**Proximity proteome of newly synthesized LAMP1 in cultured rat cortical neurons at 4 hours versus 1 hour after release from the ER**

Rat cortical neurons in culture expressed LAMP1 tagged with the peroxidase APEX2 in the RUSH system, in which biotin releases the retained protein from the endoplasmic reticulum so that it moves through the Golgi toward lysosomes as a synchronized wave. At each time point, APEX2 was briefly activated to biotinylate nearby proteins, which were then captured on streptavidin beads. This comparison sets labeled samples taken 4 hours after release against those taken after 1 hour, tracing how the cargo's surroundings change as it moves on.

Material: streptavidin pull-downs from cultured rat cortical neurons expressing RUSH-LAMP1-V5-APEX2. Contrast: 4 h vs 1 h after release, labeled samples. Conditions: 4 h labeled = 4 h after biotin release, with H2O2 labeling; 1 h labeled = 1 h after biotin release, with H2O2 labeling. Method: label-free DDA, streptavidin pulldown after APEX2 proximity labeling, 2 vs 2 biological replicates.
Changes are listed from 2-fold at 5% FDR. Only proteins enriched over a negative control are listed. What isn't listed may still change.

Of 2009 proteins tested, 6 were higher and 33 lower in “4 h labeled” than in “1 h labeled”.

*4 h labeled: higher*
• Abca3 [A0A0G2K1Q8]; 37-fold, 2/2 agree
• Pip4p2 [Q4V888]; 6.1-fold, 2/2 agree
• Arhgap35 [P81128]; 4.9-fold, 2/2 agree
• Stk11ip [A0A0G2K9H2]; 4.2-fold, 2/2 agree
• Strn4 [F1M6V8]; 4.1-fold, 2/2 agree
• Tmem106b [Q6AYA5]; 3.9-fold, 2/2 agree

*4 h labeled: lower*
• Golga1 [D4A6K4]; 260-fold, 2/2 agree
• Gcc2 [D3ZZL9]; 130-fold, 2/2 agree
• Golga4 [Q5U4E6]; 65-fold, 2/2 agree
• Spryd7 [Q5M7T2]; 32-fold, 2/2 agree
• Zdhhc17 [E9PTT0]; 32-fold, 2/2 agree
• Tm9sf2 [Q66HG5]; 32-fold, 2/2 agree
• Slc6a15 [Q08469]; 27-fold, 2/2 agree
• Tbc1d23 [D4AAH9]; 23-fold, 2/2 agree
• Arfrp1 [Q63055]; 22-fold, 2/2 agree
• Golga3 [D3ZLD5]; 21-fold, 2/2 agree
• Arl1 [P61212]; 18-fold, 2/2 agree
• Acbd3 [Q7TNY6]; 18-fold, 2/2 agree
• Arfgef2 [Q7TSU1]; 17-fold, 2/2 agree
• Cpd [Q9JHW1]; 16-fold, 2/2 agree
• Aftph [D3ZQQ1]; 15-fold, 2/2 agree
• Stmn2 [P21818]; 15-fold, 2/2 agree
• Arfgef1 [D4A631]; 12-fold, 2/2 agree
• Vps52 [O55166]; 11-fold, 2/2 agree
• Atp2c1 [Q64566]; 10-fold, 2/2 agree
• Dpy30 [Q8K3E7]; 9.4-fold, 2/2 agree
• Gopc [A0A8I5ZTW6]; 9-fold, 2/2 agree
• Igf2r [G3V824]; 9-fold, 2/2 agree
• Osbp [D4A9D8]; 9-fold, 2/2 agree
• Stmn3 [Q9JHU6]; 8.1-fold, 2/2 agree
• Tmem181 [A0A8I6AUF9]; 7.5-fold, 2/2 agree
• Vps45 [O08700]; 7.3-fold, 2/2 agree
• Synrg [Q9JKC9]; 7.2-fold, 2/2 agree
• Stx6 [Q63635]; 7.1-fold, 2/2 agree
• Vps51 [F1M4I4]; 6.2-fold, 2/2 agree
• Stmn4 [P63043]; 6.2-fold, 2/2 agree
• Mon2 [D3ZKH2]; 5.3-fold, 2/2 agree
• Slc2a13 [Q921A2]; 4.1-fold, 2/2 agree
• Clta [P08081]; 2.9-fold, 2/2 agree

Golgi and trans-Golgi network proteins are much less labeled at 4 hours. These include the golgins Golga1, Gcc2, Golga3 and Golga4, the small GTPases Arfrp1 and Arl1, which together recruit the GRIP-domain golgins, and Acbd3, Gopc and Stx6, in keeping with the cargo having left the Golgi. The few proteins that rise include the lysosomal membrane proteins Tmem106b and Abca3. Differences reflect the compartment the bait occupies at each time, not changes in total cellular protein levels.